== Coiled-coil domain-containing protein 74A (CCDC74A), Homo sapiens [Q96AQ1] ==

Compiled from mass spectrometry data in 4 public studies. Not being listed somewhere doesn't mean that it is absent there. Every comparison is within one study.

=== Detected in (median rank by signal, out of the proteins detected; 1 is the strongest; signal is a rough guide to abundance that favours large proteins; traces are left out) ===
bronchoalveolar lavage fluid — #1300 of 4600 (1 study)

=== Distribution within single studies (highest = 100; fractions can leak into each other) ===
COG-LL-356h cells 100, CCRF-SB cells 41, MN-60 cells 30, MHH-CALL-2 cells 28, down to KARPAS-45 cells 8

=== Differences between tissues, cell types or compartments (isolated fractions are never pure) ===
Homo sapiens CD4+ T cells; nucleus vs cytosol, resting cells: 2.1-fold lower (n=3)
Homo sapiens CD4+ T cells; membrane/organelle fraction vs cytosol, resting cells: 2.7-fold lower (n=3)

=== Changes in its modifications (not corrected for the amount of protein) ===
S38 phosphorylation (Q96AQ1): human MIA PaCa-2 cells; 10% serum (10 min) vs untreated: 2.5-fold higher (n=4)